# Uncharacterized protein YdhS (ydhS) in Escherichia coli [P77148]

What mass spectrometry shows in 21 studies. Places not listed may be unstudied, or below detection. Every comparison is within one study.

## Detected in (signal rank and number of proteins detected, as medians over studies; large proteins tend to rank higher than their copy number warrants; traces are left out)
cultured cells [#1000 of 2100 (18 studies, middle half 940 to 1200)]
cultured cells (Escherichia coli with Escherichia phage hildybeyeler) [#1300 of 2400 (1 study)]
biofilm [#1300 of 2400 (1 study)]

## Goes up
aerobic vs anaerobic growth, wild type — Escherichia coli K-12 MG1655 cells grown in MOPS glucose minimal medium — 2.3× (n=3)
early stationary phase vs exponential phase — Escherichia coli K-12 DH5α cells grown in M9LB medium — 2× (n=3)
early stationary phase vs exponential phase — OOPS interphase (protein-RNA adducts) from UV-cross-linked Escherichia coli K-12 DH5α cells grown in M9LB medium — 1.4× (n=3)

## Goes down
editing-deficient IleRS vs wild-type IleRS, both with clpB deletion and valine added — Escherichia coli K-12 cells — 1.7× (n=4)
norvaline added vs no addition, editing-deficient IleRS with clpB deletion — Escherichia coli K-12 cells — 1.5× (n=4)
norvaline added vs no addition, editing-deficient IleRS — Escherichia coli K-12 cells — 1.8× (n=4)
hfq deletion vs wild type — Escherichia coli K-12 MG1655 cells grown in Gutnick minimal medium and nitrogen-starved for 24 h — 1.9× (n=3)
lon E240K suppressor vs rnpA49 parent, both at 40 C — Escherichia coli K-12 MG1655 cultures — 1.5× (n=2)
evolved K4Me1 vs K4e parental strain, during mevalonate production — engineered formatotrophic Escherichia coli K4 strains carrying the mevalonate pathway plasmid — 1.6× (n=4)
evolved K4Me2 vs K4e parental strain, during mevalonate production — engineered formatotrophic Escherichia coli K4 strains carrying the mevalonate pathway plasmid — 6.1× (n=4)
evolved K4Me2 vs K4e parental strain — engineered formatotrophic Escherichia coli K4 strains — 2.4× (n=3)
glucose plus casamino acids vs glucose only, strain LY177 — Escherichia coli cells grown in M9 minimal medium — 3.4× (n=3)